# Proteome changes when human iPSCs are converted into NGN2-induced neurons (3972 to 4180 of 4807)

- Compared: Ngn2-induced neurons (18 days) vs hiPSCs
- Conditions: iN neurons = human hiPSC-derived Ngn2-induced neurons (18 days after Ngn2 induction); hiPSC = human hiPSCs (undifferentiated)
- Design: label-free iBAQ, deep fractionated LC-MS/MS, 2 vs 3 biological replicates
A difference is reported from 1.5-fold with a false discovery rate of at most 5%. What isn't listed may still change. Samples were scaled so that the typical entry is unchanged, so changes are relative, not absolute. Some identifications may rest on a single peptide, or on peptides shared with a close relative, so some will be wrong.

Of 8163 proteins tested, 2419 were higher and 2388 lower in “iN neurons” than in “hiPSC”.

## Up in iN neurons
gene_name,fold_change,same_direction_in
DLG3,2.4x,2/2
PTPRF,2.4x,2/2
CASTOR2,2.4x,2/2
DCAKD,2.4x,2/2
SH3BGRL3,2.4x,2/2
PIP4P1,2.4x,2/2
NAA35,2.4x,2/2
DDX23,2.4x,2/2
ACO2,2.4x,2/2
LSM6,2.4x,2/2
MAVS,2.4x,2/2
CSTPP1,2.4x,2/2
SEC24B,2.4x,2/2
MTIF2,2.3x,2/2
HACD3,2.3x,2/2
EEA1,2.3x,2/2
CTSA,2.3x,2/2
MRPL27,2.3x,2/2
EEFSEC,2.3x,2/2
TMSB4X,2.3x,2/2
KNTC1,2.3x,2/2
SARS1,2.3x,2/2
SHROOM2,2.3x,2/2
ARFGAP3,2.3x,2/2
MTNAP1,2.3x,2/2
LRRC40,2.3x,2/2
NRP2,2.3x,2/2
NAV1,2.3x,2/2
EPS15L1,2.3x,2/2
HGS,2.3x,2/2
RAPGEF6,2.3x,2/2
PPP1R11,2.3x,2/2
ABCB10,2.3x,2/2
EXOC4,2.3x,2/2
LBR,2.3x,2/2
CALCOCO1,2.3x,2/2
TNPO2,2.3x,2/2
CDK6,2.3x,2/2
LPIN1,2.3x,2/2
SLC25A15,2.3x,2/2
GAA,2.3x,2/2
CHD6,2.3x,2/2
CPT2,2.3x,2/2
CKAP4,2.3x,2/2
VTI1B,2.3x,2/2
PTPN9,2.3x,2/2
ZFYVE26,2.3x,2/2
SPECC1L,2.3x,2/2
LYPLA2,2.3x,2/2
ODC1,2.3x,2/2
ESYT2,2.3x,2/2
RETREG2,2.3x,2/2
SLC35E1,2.3x,2/2
HSD17B11,2.3x,2/2
ATG7,2.3x,2/2
CLCN7,2.3x,2/2
ME2,2.3x,2/2
ZNF579,2.3x,2/2
SLC33A1,2.3x,2/2
STX8,2.3x,2/2
PTDSS2,2.3x,2/2
SLC25A24,2.3x,2/2
SPATA33,2.2x,2/2
KGD4,2.2x,2/2
FAT3,2.2x,2/2
RSPRY1,2.2x,2/2
ATOX1,2.2x,2/2
NAPG,2.2x,2/2
ATP5PO,2.2x,2/2
LTBP1,2.2x,2/2
MKRN1,2.2x,2/2
ERAP1,2.2x,2/2
NIPSNAP1,2.2x,2/2
STK38,2.2x,2/2
RAB33B,2.2x,2/2
CEP97,2.2x,2/2
SSBP2,2.2x,2/2
HECTD3,2.2x,2/2
HADHA,2.2x,2/2
MCAT,2.2x,2/2
ARHGAP44,2.2x,2/2
TUBA1C,2.2x,2/2
APPL2,2.2x,2/2
DYNC1I2,2.2x,2/2
SLC25A33,2.2x,2/2
LANCL2,2.2x,2/2
FKBP15,2.2x,2/2
SLC44A2,2.2x,2/2
STK11IP,2.2x,2/2
HARS2,2.2x,2/2
HINT2,2.2x,2/2
KBTBD4,2.2x,2/2
ACAD8,2.2x,2/2
BPHL,2.2x,2/2
CNNM2,2.2x,2/2
SPAG9,2.2x,2/2
PANK4,2.2x,2/2
CMPK1,2.2x,2/2
RBBP6,2.2x,2/2
CYHR1,2.2x,2/2
PEX16,2.2x,2/2
DSTN,2.2x,2/2
GDPGP1,2.2x,2/2
WNK3,2.2x,2/2

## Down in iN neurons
symbol,fold_change,same_direction_in
AIMP1,2x,2/2
PSMB3,2x,2/2
PSMA5,2x,2/2
TMPO,2x,2/2
SMYD5,2x,2/2
WDR89,2x,2/2
NAB2,2x,2/2
DUS3L,2x,2/2
PSME1,2x,2/2
STAU1,2x,2/2
TTLL12,2x,2/2
TMEM209,2x,2/2
PRAG1,2x,2/2
IPO4,2x,2/2
SBNO1,2x,2/2
CYP51A1,2x,2/2
SSRP1,2x,2/2
SUPT6H,2x,2/2
ATR,2x,2/2
CSRP2,2x,2/2
MOB1B,2x,2/2
SEC23IP,2x,2/2
UBAC2,2x,2/2
GTF3C3,2x,2/2
AACS,2x,2/2
SF3B2,2x,2/2
LSM8,2x,2/2
DCAF8,2x,2/2
FBL,2x,2/2
MAGT1,2x,2/2
CAAP1,2x,2/2
ATXN2L,2x,2/2
MRPL12,2x,2/2
THOC6,2x,2/2
TRIP4,2x,2/2
CD2BP2,2x,2/2
GADD45GIP1,2x,2/2
TYW1,2x,2/2
RSF1,2x,2/2
PRPF19,2x,2/2
PRPF4,2x,2/2
SF1,2x,2/2
GULP1,2x,2/2
CLINT1,2x,2/2
DDOST,2x,2/2
FUBP3,2x,2/2
DNAJC3,2x,2/2
TSSC4,2x,2/2
LIG3,2x,2/2
CDK2,2x,2/2
NARS1,2x,2/2
CAST,2x,2/2
ENOPH1,2x,2/2
ACO1,2x,2/2
EIF4H,2x,2/2
NFRKB,1.9x,2/2
HSPA4,1.9x,2/2
STXBP3,1.9x,2/2
LAMTOR1,1.9x,2/2
NR6A1,1.9x,2/2
SAE1,1.9x,2/2
SF3B1,1.9x,2/2
ATXN7L3B,1.9x,2/2
NRDC,1.9x,2/2
LPCAT3,1.9x,2/2
SRSF5,1.9x,2/2
AP3B1,1.9x,2/2
SAP130,1.9x,2/2
TDRD3,1.9x,2/2
NME2,1.9x,2/2
CA14,1.9x,2/2
PPP2R3A,1.9x,2/2
SMARCA1,1.9x,2/2
POLR1A,1.9x,2/2
SQLE,1.9x,2/2
DDX21,1.9x,2/2
PLAA,1.9x,2/2
SLC39A14,1.9x,2/2
FUBP1,1.9x,2/2
RPS15,1.9x,2/2
ATRN,1.9x,2/2
TMEM87A,1.9x,2/2
TYMS,1.9x,2/2
CLPX,1.9x,2/2
PGAM1,1.9x,2/2
SMC1A,1.9x,2/2
PYM1,1.9x,2/2
YTHDF3,1.9x,2/2
ARID2,1.9x,2/2
ZMYM2,1.9x,2/2
HMGB1,1.9x,2/2
SELENOH,1.9x,2/2
PA2G4,1.9x,2/2
SDF2L1,1.9x,2/2
LAP3,1.9x,2/2
CDK11B,1.9x,2/2
MED22,1.9x,2/2
CDK9,1.9x,2/2
RPL13,1.9x,2/2
NBN,1.9x,2/2
ZNF8,1.9x,2/2
PPIL3,1.9x,2/2
ERH,1.9x,2/2
MIX23,1.9x,2/2
DDX5,1.9x,2/2